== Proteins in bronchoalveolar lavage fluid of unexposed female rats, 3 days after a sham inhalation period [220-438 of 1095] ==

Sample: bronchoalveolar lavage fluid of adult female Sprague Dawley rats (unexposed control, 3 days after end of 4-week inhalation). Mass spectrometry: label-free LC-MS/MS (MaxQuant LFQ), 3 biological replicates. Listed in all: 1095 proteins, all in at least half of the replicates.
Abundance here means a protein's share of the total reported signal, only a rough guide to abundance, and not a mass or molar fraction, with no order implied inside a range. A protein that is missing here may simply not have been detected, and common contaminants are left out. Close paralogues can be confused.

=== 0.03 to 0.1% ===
  Agt [P01015]
  Dbi [P11030]
  Ggh [Q62867]
  Glod4 [Q5I0D1]
  Gsr [P70619]
  H3-3b [P84245]
  Itln1 [E9PT30]

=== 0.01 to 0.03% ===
  AABR07060872.1 [F1LTN6]
  AABR07065782.1 [F1LWD0]
  Abhd14b [Q6DGG1]
  Acly [P16638]
  Aco2 [Q9ER34]
  Acp1 [P41498]
  Actc1/Acta1 [P68035]
  Actn1 [Q9Z1P2]
  Actr2 [Q5M7U6]
  Adh5 [P12711]
  Afm [P36953]
  Akr1b8 [G3V786]
  Akr7a2 [Q8CG45]
  Alcam [O35112]
  Aldh9a1 [Q9JLJ3]
  Anp32b [Q9EST6]
  Anxa11 [Q5XI77]
  Anxa3 [P14669]
  Anxa6 [P48037]
  Anxa7 [Q6IRJ7]
  Aprt [P36972]
  Arcn1 [Q66H80]
  Arf1/Arf3/Arf2 [P84079]
  Arhgdib [Q5M860]
  Arpc1b [O88656]
  Arpc2 [P85970]
  Arpc4 [B2RZ72]
  Atic [O35567]
  Atp5f1a [P15999]
  Atrn [Q99J86]
  Azgp1 [Q63678]
  Bcam [Q9ESS6]
  C7 [F1M7F8]
  Ca3 [P14141]
  Cacybp [Q6AYK6]
  Cand1 [P97536]
  Cap1 [Q08163]
  Capns1 [Q64537]
  Capza2 [Q3T1K5]
  Capzb [Q5XI32]
  Cbr1 [P47727]
  Cct2 [Q5XIM9]
  Cct3 [Q6P502]
  Cct4 [Q7TPB1]
  Cct5 [Q68FQ0]
  Cct6a [Q3MHS9]
  Cct7 [D4AC23]
  Cct8 [D4ACB8]
  Cd44 [P26051]
  Cdh1 [Q9R0T4]
  Cfd [P32038]
  Cfi [Q9WUW3]
  Ckm [P00564]
  Clic1 [Q6MG61]
  Coro1a [Q91ZN1]
  Cpm [D4A9Q5]
  Crp [P48199]
  Csrp1 [P47875]
  Cstb [P01041]
  Ctsa [Q6AYS3]
  Ctsd [P24268]
  Cycs [P62898]
  D3ZXH4
  Ddt [P80254]
  Dnpep [Q4V8H5]
  Dpep1 [P31430]
  Dpep2 [Q5M872]
  Dpysl2 [P47942]
  Dynlrb2 [D4A0A0]
  Eef1b2 [A6IPG1]
  Eef1d [Q68FR9]
  Eef1g [Q68FR6]
  Efhd2 [Q4FZY0]
  Eif4a1 [Q6P3V8]
  Eif5a [Q3T1J1]
  Eml2 [Q6P6T4]
  Enpep [P50123]
  Enpp3 [P97675]
  ENSRNOG00000066892 [F1M0U4]
  ENSRNOG00000068649 [D3ZHM9]
  Eps8l2 [F7DLY1]
  F1LTD1
  Fam3c [Q810F4]
  Fcgbp [D3ZJF8]
  Flna [C0JPT7]
  Fn1 [P04937]
  G6pdx [P05370]
  Glo1 [Q6P7Q4]
  Got2 [P00507]
  Gp2 [P19218]
  Gpd1l [D3ZAP9]
  Gpx1 [P04041]
  Gsta4 [P14942]
  Gstt3 [D3Z8I7]
  Hdgf [Q8VHK7]
  Hexb [Q6AXR4]
  Hist1h2bl [Q00715]
  Hnrnpf [Q794E4]
  Hnrnpm [Q62826]
  Hnrnpu [Q6IMY8]
  Hprt1 [P27605]
  Hspa1a [Q07439]
  Hspd1 [P63039]
  Hspe1 [P26772]
  Igh-6-ps1 [F1LWD1]
  Il1rap [Q63621]
  Impa1 [P97697]
  Itih1 [B2RYM3]
  Katnal2 [F1M5A4]
  Lasp1 [Q99MZ8]
  Ldhb [P42123]
  Lgals3 [P08699]
  Lgals3bp [O70513]
  Lifr [O70535]
  Lipf [P04634]
  LOC100361952 [D3ZBB2]
  LOC691828 [M0RA79]
  Lrg1 [Q5I0E1]
  Lum [P51886]
  M0R9U2
  Mcpt8l2 [M0R9B5]
  Mfge8 [P70490]
  Mrc1 [D3ZD31]
  Myl12b/Rlc-a/Myl9 [P18666]
  Nans [B1WC26]
  Ncl [P13383]
  Npepps [F1M9V7]
  Npm1 [P13084]
  Nqo1 [P05982]
  Nutf2 [P61972]
  Orm1 [P02764]
  Pdcd6 [G3V7W1]
  Pdia6 [Q63081]
  Pecr [Q9WVK3]
  Pgm1 [P38652]
  Pir [Q5M827]
  Pls3 [Q63598]
  Pon1 [P55159]
  Ppa1 [F7EPH4]
  Prdx3 [Q9Z0V6]
  Prom1 [F7FI74]
  Psma3 [P18422]
  Psma5 [P34064]
  Psma6 [P60901]
  Psma7 [P48004]
  Ptges3 [P83868]
  Rab11b [O35509]
  Rab1A [Q6NYB7]
  Rack1 [P63245]
  Ran/Rasl2-9 [P62828]
  Ranbp2 [D4A054]
  Rarres1 [Q58NB7]
  Rnh1 [P29315]
  Rpl18 [P12001]
  Rpl23a [P62752]
  Rpl6 [P21533]
  Rpl7a [P62425]
  Rplp0 [P19945]
  Rps3 [P62909]
  Rpsa [P38983]
  Ruvbl1 [P60123]
  Ruvbl2 [G3V8T5]
  S100a16 [B0BMX3]
  S100a4 [P05942]
  S100g [P02634]
  Sarnp [Q498U4]
  Sdcbp [Q9JI92]
  Serpina3m [Q63556]
  Serpina4 [Q5M8C3]
  Serpinb10 [G3V6B2]
  Serpinb1a [Q4G075]
  Serpinb9 [Q6AYF8]
  Serpind1 [Q64268]
  Serpinf1 [Q80ZA3]
  Set [Q63945]
  Setdb1 [D4A081]
  Sirpa [P97710]
  Slc39a4 [A0JPN2]
  Sptan1 [P16086]
  Sptbn1 [G3V6S0]
  Srsf2 [Q6PDU1]
  St13 [P50503]
  Sumo2 [P61959]
  Tagln [P31232]
  Tcp1 [P28480]
  Tln1 [G3V852]
  Tpm4 [P09495]
  Tpt1 [P63029]
  Tuba1a/Tuba3a [P68370]
  Txndc17 [B0K010]
  Ube2n [Q9EQX9]
  Vnn3 [D4A183]
  Wdr1 [Q5RKI0]
  Ywhab [P35213]
  Ywhag [P61983]
  Ywhaq [P68255]

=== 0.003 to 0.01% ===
  Actr3 [Q4V7C7]
  Apoh [P26644]
  C8a [D3ZWD6]
  Cd99 [B4F7A5]
  Cmbl [Q7TP52]
  Cse1l [D3ZPR0]
  Dync1h1 [F1LRT9]
  Gpx2 [P83645]
  Gsto1 [Q9Z339]
  Hnrnpa1 [P04256]
  Mtpn [P62775]
  Pdia4 [P38659]
  Pdlim1 [P52944]
  Ppid [Q6DGG0]
  Txnrd1 [O89049]
  Ywhah [P68511]